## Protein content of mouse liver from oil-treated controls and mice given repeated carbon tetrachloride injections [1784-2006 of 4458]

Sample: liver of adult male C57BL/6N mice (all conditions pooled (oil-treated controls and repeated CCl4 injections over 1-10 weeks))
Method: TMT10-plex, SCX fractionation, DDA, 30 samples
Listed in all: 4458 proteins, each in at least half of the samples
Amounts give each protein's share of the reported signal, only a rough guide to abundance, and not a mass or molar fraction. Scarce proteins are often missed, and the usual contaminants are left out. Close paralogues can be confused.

Protein OS-9 (Os9) [Q8K2C7]: 0.012%; Shootin-1 (Shtn1) [Q8K2Q9]: 0.012%; Beta-glucuronidase (Gusb) [P12265]: 0.012%; Mitochondrial import inner membrane translocase subunit TIM50 (Timm50) [Q9D880]: 0.012%; Cell division cycle 5-like protein (Cdc5l) [Q6A068]: 0.012%; Ubiquitin carboxyl-terminal hydrolase 7 (Usp7) [Q6A4J8]: 0.012%; Ubiquitin carboxyl-terminal hydrolase MINDY-1 (Mindy1) [Q76LS9]: 0.012%; Ataxin-10 (Atxn10) [P28658]: 0.012%; Glutathione S-transferase theta-2 (Gstt2) [Q61133]: 0.012%; Unconventional myosin-Ie (Myo1e) [E9Q634]: 0.012%; DNA topoisomerase 1 (Top1) [Q04750]: 0.012%; m-AAA protease-interacting protein 1, mitochondrial (Maip1) [Q8BHE8]: 0.012%; Cysteine dioxygenase type 1 (Cdo1) [P60334]: 0.012%; Cyclin-dependent kinase 6 (Cdk6) [Q64261]: 0.012%; Importin subunit alpha-5 (Kpna1) [Q60960]: 0.012%; 5'-3' exoribonuclease 2 (Xrn2) [Q9DBR1]: 0.012%; Mannose-binding protein A (Mbl1) [P39039]: 0.012%; Ubiquitin carboxyl-terminal hydrolase isozyme L3 (Uchl3/Uchl4) [Q9JKB1]: 0.012%; Serine/threonine-protein kinase MRCK beta (Cdc42bpb) [Q7TT50]: 0.012%; CDGSH iron-sulfur domain-containing protein 2 (Cisd2) [Q9CQB5]: 0.012%; MICOS complex subunit Mic27 (Apool) [Q78IK4]: 0.012%.
Large ribosomal subunit protein eL38 (Rpl38) [Q9JJI8]: 0.012%; PC4 and SFRS1-interacting protein (Psip1) [Q99JF8]: 0.012%; Small nuclear ribonucleoprotein Sm D3 (Snrpd3) [P62320]: 0.012%; Mitochondrial import inner membrane translocase subunit Tim8 A (Timm8a1) [Q9WVA2]: 0.012%; Oxaloacetate tautomerase Fahd2a, mitochondrial (Fahd2a) [Q3TC72]: 0.012%; Small glutamine-rich tetratricopeptide repeat-containing protein alpha (Sgta) [Q8BJU0]: 0.012%; Serine/threonine-protein kinase mTOR (Mtor) [Q9JLN9]: 0.012%; Ras-related protein R-Ras (Rras) [P10833]: 0.012%; Beta-ureidopropionase (Upb1) [Q8VC97]: 0.012%; Serine/threonine-protein phosphatase 6 regulatory subunit 3 (Ppp6r3) [Q922D4]: 0.012%; Neurolysin, mitochondrial (Nln) [Q91YP2]: 0.012%; Immunity-related GTPase family M protein 1 (Irgm1) [Q60766]: 0.012%; Carbonic anhydrase 14 (Ca14) [Q9WVT6]: 0.012%; X-ray repair cross-complementing protein 6 (Xrcc6) [P23475]: 0.012%; ADP-ribosylation factor-like protein 1 (Arl1) [P61211]: 0.012%; Putative RNA-binding protein Luc7-like 2 (Luc7l2) [Q7TNC4]: 0.012%; 3-oxoacyl-[acyl-carrier-protein] synthase, mitochondrial (Oxsm) [Q9D404]: 0.012%; Ras GTPase-activating protein-binding protein 2 (G3bp2) [P97379]: 0.012%; Cadherin-1 (Cdh1) [P09803]: 0.012%; Actin-binding LIM protein 1 (Ablim1) [Q8K4G5]: 0.012%; ADP-ribosylation factor 5 (Arf5) [P84084]: 0.011%.
Histone deacetylase 2 (Hdac2) [P70288]: 0.011%; ATP synthase F(0) complex subunit g, mitochondrial (Atp5mg) [Q9CPQ8]: 0.011%; Protein phosphatase 1B (Ppm1b) [P36993]: 0.011%; Large ribosomal subunit protein bL19m (Mrpl19) [Q9D338]: 0.011%; Protein arginine N-methyltransferase 1 (Prmt1) [Q9JIF0]: 0.011%; Casein kinase II subunit beta (Csnk2b) [P67871]: 0.011%; Cystatin-B (Cstb) [Q62426]: 0.011%; Ubiquitin-associated protein 2-like (Ubap2l) [Q80X50]: 0.011%; Large ribosomal subunit protein eL43 (Rpl37a) [P61514]: 0.011%; Guanine nucleotide-binding protein G(s) subunit alpha isoforms short (Gnas) [P63094]: 0.011%; Monocarboxylate transporter 1 (Slc16a1) [P53986]: 0.011%; KH domain-containing, RNA-binding, signal transduction-associated protein 1 (Khdrbs1) [Q60749]: 0.011%; Fatty acid-binding protein, heart (Fabp3) [P11404]: 0.011%; DEP domain-containing mTOR-interacting protein (Deptor) [Q570Y9]: 0.011%; Serine/threonine-protein kinase 38 (Stk38) [Q91VJ4]: 0.011%; Splicing factor 3A subunit 3 (Sf3a3) [Q9D554]: 0.011%; Serine/threonine-protein phosphatase 6 catalytic subunit (Ppp6c) [Q9CQR6]: 0.011%; N-acetylglucosamine-6-sulfatase (Gns) [Q8BFR4]: 0.011%; Copper homeostasis protein cutC homolog (Cutc) [Q9D8X1]: 0.011%; Proteasome subunit alpha type-2 (Psma2) [P49722]: 0.011%; Cytochrome P450 2C54 (Cyp2c54) [Q6XVG2]: 0.011%.
Estradiol 17-beta-dehydrogenase 11 (Hsd17b11) [Q9EQ06]: 0.011%; NHL repeat-containing protein 2 (Nhlrc2) [Q8BZW8]: 0.011%; Transcription factor BTF3 (Btf3) [Q64152]: 0.011%; Antigen peptide transporter 1 (Tap1) [P21958]: 0.011%; Kinesin light chain 4 (Klc4) [Q9DBS5]: 0.011%; Aquaporin-1 (Aqp1) [Q02013]: 0.011%; UBX domain-containing protein 4 (Ubxn4) [Q8VCH8]: 0.011%; Low molecular weight phosphotyrosine protein phosphatase (Acp1) [Q9D358]: 0.011%; Cysteine and histidine-rich domain-containing protein 1 (Chordc1) [Q9D1P4]: 0.011%; Cell division cycle and apoptosis regulator protein 1 (Ccar1) [Q8CH18]: 0.011%; Group XIIB secretory phospholipase A2-like protein (Pla2g12b) [Q99P27]: 0.011%; Myosin regulatory light chain 2, ventricular/cardiac muscle isoform (Myl2) [P51667]: 0.011%; Phosphatidylcholine transfer protein (Pctp) [P53808]: 0.011%; Exportin-T (Xpot) [Q9CRT8]: 0.011%; Prostaglandin E synthase 2 (Ptges2) [Q8BWM0]: 0.011%; Nidogen-2 (Nid2) [O88322]: 0.011%; 3-keto-steroid reductase/17-beta-hydroxysteroid dehydrogenase 7 (Hsd17b7) [O88736]: 0.011%; Phosphorylase b kinase regulatory subunit beta (Phkb) [Q7TSH2]: 0.011%; Intercellular adhesion molecule 1 (Icam1) [P13597]: 0.011%; Rho-associated protein kinase 1 (Rock1) [P70335]: 0.011%; 26S proteasome non-ATPase regulatory subunit 8 (Psmd8) [Q9CX56]: 0.011%.
Rho GTPase-activating protein 1 (Arhgap1) [Q5FWK3]: 0.011%; Peroxisomal ATPase PEX1 (Pex1) [Q5BL07]: 0.011%; Serine/arginine-rich splicing factor 6 (Srsf6) [Q3TWW8]: 0.011%; Vacuolar protein sorting-associated protein VTA1 homolog (Vta1) [Q9CR26]: 0.011%; Keratin, type I cytoskeletal 19 (Krt19) [P19001]: 0.011%; Adipocyte plasma membrane-associated protein (Apmap) [Q9D7N9]: 0.011%; SUMO-conjugating enzyme UBC9 (Ube2i) [P63280]: 0.011%; 28 kDa heat- and acid-stable phosphoprotein (Pdap1) [Q3UHX2]: 0.011%; BTB/POZ domain-containing protein KCTD12 (Kctd12) [Q6WVG3]: 0.011%; Corrinoid adenosyltransferase MMAB (Mmab) [Q9D273]: 0.011%; Alpha-crystallin B chain (Cryab) [P23927]: 0.011%; 7-dehydrocholesterol reductase (Dhcr7) [O88455]: 0.011%; Ig gamma-2A chain C region secreted form (P01864): 0.011%; Transcription elongation factor A protein 1 (Tcea1) [P10711]: 0.011%; Cullin-4A (Cul4a) [Q3TCH7]: 0.011%; EH domain-containing protein 2 (Ehd2) [Q8BH64]: 0.011%; Xaa-Pro aminopeptidase 3 (Xpnpep3) [B7ZMP1]: 0.011%; Hepatocyte growth factor-regulated tyrosine kinase substrate (Hgs) [Q99LI8]: 0.011%; CCR4-NOT transcription complex subunit 1 (Cnot1) [Q6ZQ08]: 0.011%; FACT complex subunit SSRP1 (Ssrp1) [Q08943]: 0.011%; Derlin-2 (Derl2) [Q8BNI4]: 0.011%.
Transportin-2 (Tnpo2) [Q99LG2]: 0.011%; Histone H2AX (H2ax) [P27661]: 0.011%; Cytochrome c oxidase subunit 7A2, mitochondrial (Cox7a2) [P48771]: 0.011%; Protein canopy homolog 2 (Cnpy2) [Q9QXT0]: 0.011%; ATPase GET3 (Get3) [O54984]: 0.011%; Large ribosomal subunit protein eL36 (Rpl36) [P47964]: 0.011%; Dual E2 ubiquitin-conjugating enzyme/E3 ubiquitin-protein ligase BIRC6 (Birc6) [O88738]: 0.011%; Alpha-1,3/1,6-mannosyltransferase ALG2 (Alg2) [Q9DBE8]: 0.011%; Ubiquitin-conjugating enzyme E2 Z (Ube2z) [Q3UE37]: 0.011%; Equilibrative nucleoside transporter 1 (Slc29a1) [Q9JIM1]: 0.011%; Ig gamma-3 chain C region (P03987): 0.011%; Myozenin-1 (Myoz1) [Q9JK37]: 0.011%; Exopolyphosphatase PRUNE1 (Prune1) [Q8BIW1]: 0.011%; Small ribosomal subunit protein uS12 (Rps23) [P62267]: 0.011%; Protein phosphatase 1 regulatory subunit 12A (Ppp1r12a) [Q9DBR7]: 0.011%; ELKS/Rab6-interacting/CAST family member 1 (Erc1) [Q99MI1]: 0.011%; Aldo-keto reductase family 1 member B7 (Akr1b7) [P21300]: 0.011%; NEDD8 ultimate buster 1 (Nub1) [P54729]: 0.011%; Immunoglobulin-binding protein 1 (Igbp1) [Q61249]: 0.011%; Ubiquitin-conjugating enzyme E2 K (Ube2k) [P61087]: 0.011%; Serine/arginine-rich splicing factor 2 (Srsf2) [Q62093]: 0.011%.
Ubiquitin-protein ligase E3C (Ube3c) [Q80U95]: 0.011%; Retinol dehydrogenase 11 (Rdh11) [Q9QYF1]: 0.011%; Syntaxin-12 (Stx12) [Q9ER00]: 0.011%; ATP-binding cassette sub-family C member 3 (Abcc3) [B2RX12]: 0.011%; Disks large homolog 1 (Dlg1) [Q811D0]: 0.011%; Complement component receptor 1-like protein (Cr1l) [Q64735]: 0.011%; GRB10-interacting GYF protein 2 (Gigyf2) [Q6Y7W8]: 0.011%; StAR-related lipid transfer protein 5 (Stard5) [Q9EPQ7]: 0.01%; Septin-10 (Septin10) [Q8C650]: 0.01%; Protein MIX23 (Mix23) [Q8R3Q6]: 0.01%; Integrin alpha-5 (Itga5) [P11688]: 0.01%; Putative phospholipase B-like 2 (Plbd2) [Q3TCN2]: 0.01%; H/ACA ribonucleoprotein complex subunit DKC1 (Dkc1) [Q9ESX5]: 0.01%; Mitochondrial intermediate peptidase (Mipep) [A6H611]: 0.01%; Large ribosomal subunit protein mL39 (Mrpl39) [Q9JKF7]: 0.01%; Myeloid-derived growth factor (Mydgf) [Q9CPT4]: 0.01%; MICOS complex subunit Mic26 (Apoo) [Q9DCZ4]: 0.01%; Torsin-1A-interacting protein 2 (Tor1aip2) [Q8BYU6]: 0.01%; Ubiquitin-like modifier-activating enzyme 6 (Uba6) [Q8C7R4]: 0.01%; MYG1 exonuclease (Myg1) [Q9JK81]: 0.01%; Stromal interaction molecule 1 (Stim1) [P70302]: 0.01%.
Transcriptional regulator protein Pur-beta (Purb) [O35295]: 0.01%; Adenosine deaminase (Ada) [P03958]: 0.01%; Carbonic anhydrase-related protein (Ca8) [P28651]: 0.01%; Protein Hook homolog 3 (Hook3) [Q8BUK6]: 0.01%; Sister chromatid cohesion protein PDS5 homolog A (Pds5a) [Q6A026]: 0.01%; Small ribosomal subunit protein mS23 (Mrps23) [Q8VE22]: 0.01%; Phosphomevalonate kinase (Pmvk) [Q9D1G2]: 0.01%; Mitofusin-1 (Mfn1) [Q811U4]: 0.01%; Cytidine monophosphate-N-acetylneuraminic acid hydroxylase (Cmah) [Q61419]: 0.01%; Secretory carrier-associated membrane protein 1 (Scamp1) [Q8K021]: 0.01%; Pre-mRNA-splicing factor RBM22 (Rbm22) [Q8BHS3]: 0.01%; Tyrosine-protein phosphatase non-receptor type 1 (Ptpn1) [P35821]: 0.01%; Atlastin-2 (Atl2) [Q6PA06]: 0.01%; NADH dehydrogenase [ubiquinone] 1 beta subcomplex subunit 6 (Ndufb6) [Q3UIU2]: 0.01%; Uncharacterized protein C1orf50 homolog (Q5EBG8): 0.01%; Peptidyl-prolyl cis-trans isomerase FKBP1A (Fkbp1a) [P26883]: 0.01%; 1-phosphatidylinositol 4,5-bisphosphate phosphodiesterase beta-3 (Plcb3) [P51432]: 0.01%; Elongator complex protein 1 (Elp1) [Q7TT37]: 0.01%; Interleukin enhancer-binding factor 2 (Ilf2) [Q9CXY6]: 0.01%; Protein unc-45 homolog A (Unc45a) [Q99KD5]: 0.01%; DDB1- and CUL4-associated factor 11 (Dcaf11) [Q91VU6]: 0.01%.
Coiled-coil domain-containing protein 93 (Ccdc93) [Q7TQK5]: 0.01%; X-ray repair cross-complementing protein 5 (Xrcc5) [P27641]: 0.01%; Ubiquitin carboxyl-terminal hydrolase 24 (Usp24) [B1AY13]: 0.01%; Mitochondrial pyruvate carrier 1 (Mpc1) [P63030]: 0.01%; Inositol polyphosphate 1-phosphatase (Inpp1) [P49442]: 0.01%; Dimethylaniline monooxygenase [N-oxide-forming] 4 (Fmo4) [Q8VHG0]: 0.01%; Protein archease (Zbtb8os) [Q505B7]: 0.01%; Coiled-coil domain-containing protein 25 (Ccdc25) [Q78PG9]: 0.01%; Glutathione S-transferase LANCL1 (Lancl1) [O89112]: 0.01%; 2',3'-cyclic-nucleotide 3'-phosphodiesterase (Cnp) [P16330]: 0.01%; Large ribosomal subunit protein uL15 (Rpl27a) [P14115]: 0.01%; Eukaryotic translation initiation factor 6 (Eif6) [O55135]: 0.01%; OCIA domain-containing protein 1 (Ociad1) [Q9CRD0]: 0.01%; ERO1-like protein alpha (Ero1a) [Q8R180]: 0.01%; Protein FAM98A (Fam98a) [Q3TJZ6]: 0.01%; Palmitoyl-protein thioesterase 1 (Ppt1) [O88531]: 0.01%; ATP synthase F(0) complex subunit e, mitochondrial (Atp5me) [Q06185]: 0.01%; Ufm1-specific protease 2 (Ufsp2) [Q99K23]: 0.01%; Protein PALS2 (Pals2) [Q9JLB0]: 0.01%; Procollagen galactosyltransferase 1 (Colgalt1) [Q8K297]: 0.01%; Dual specificity mitogen-activated protein kinase kinase 2 (Map2k2) [Q63932]: 0.01%.
Polyadenylate-binding protein 2 (Pabpn1) [Q8CCS6]: 0.01%; Desmocollin-2 (Dsc2) [P55292]: 0.01%; Large ribosomal subunit protein eL19 (Rpl19) [P84099]: 0.0099%; Tubulointerstitial nephritis antigen-like (Tinagl1) [Q99JR5]: 0.0099%; Fetuin-B (Fetub) [Q9QXC1]: 0.0099%; Uridine phosphorylase 2 (Upp2) [Q8CGR7]: 0.0099%; Protein FAM136A (Fam136a) [Q9CR98]: 0.0099%; NADH dehydrogenase [ubiquinone] iron-sulfur protein 6, mitochondrial (Ndufs6) [P52503]: 0.0099%; Mitotic checkpoint protein BUB3 (Bub3) [Q9WVA3]: 0.0099%; Protein PRRC2C (Prrc2c) [Q3TLH4]: 0.0099%; Coiled-coil domain-containing protein 22 (Ccdc22) [Q9JIG7]: 0.0099%; 60 kDa lysophospholipase (Aspg) [A0JNU3]: 0.0099%; Tubulin--tyrosine ligase-like protein 12 (Ttll12) [Q3UDE2]: 0.0099%; Ethanolamine-phosphate phospho-lyase (Etnppl) [Q8BWU8]: 0.0099%; Acyl-CoA synthetase short-chain family member 3, mitochondrial (Acss3) [Q14DH7]: 0.0098%; Vesicle-associated membrane protein 8 (Vamp8) [O70404]: 0.0098%; Pre-mRNA-processing factor 6 (Prpf6) [Q91YR7]: 0.0098%; Interferon-activable protein 211 (Ifi211) [P0DOV1]: 0.0098%; Activated RNA polymerase II transcriptional coactivator p15 (Sub1) [P11031]: 0.0098%; Extracellular matrix protein 1 (Ecm1) [Q61508]: 0.0098%; DCC-interacting protein 13-alpha (Appl1) [Q8K3H0]: 0.0098%.
Serine/arginine-rich splicing factor 5 (Srsf5) [O35326]: 0.0098%; Phosphopantothenate--cysteine ligase (Ppcs) [Q8VDG5]: 0.0098%; UDP-N-acetylhexosamine pyrophosphorylase-like protein 1 (Uap1l1) [Q3TW96]: 0.0098%; Ubiquilin-1 (Ubqln1) [Q8R317]: 0.0098%; Histone deacetylase 1 (Hdac1) [O09106]: 0.0097%; Pterin-4-alpha-carbinolamine dehydratase (Pcbd1) [P61458]: 0.0097%; Protein S100-A1 (S100a1) [P56565]: 0.0097%; Ubiquitin carboxyl-terminal hydrolase 10 (Usp10) [P52479]: 0.0097%; RNA-binding protein FXR1 (Fxr1) [Q61584]: 0.0097%; Serine/arginine-rich splicing factor 10 (Srsf10) [Q9R0U0]: 0.0097%; Ribosomal L1 domain-containing protein 1 (Rsl1d1) [Q8BVY0]: 0.0097%; Cullin-4B (Cul4b) [A2A432]: 0.0097%; HBS1-like protein (Hbs1l) [Q69ZS7]: 0.0097%.